## DSG2, Desmoglein 2, Chlorocebus sabaeus

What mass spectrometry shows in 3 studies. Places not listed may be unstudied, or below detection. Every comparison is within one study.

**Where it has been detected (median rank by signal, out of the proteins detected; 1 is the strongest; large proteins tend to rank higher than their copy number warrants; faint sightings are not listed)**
COS-7 cells	rank 2200 of 7900 (1 study)
Vero E6 cells (Chlorocebus sabaeus with Severe acute respiratory syndrome coronavirus 2)	rank 2300 of 5300 (2 studies, 1500 to 3100)
Vero E6 cells	rank 2700 of 6100 (1 study)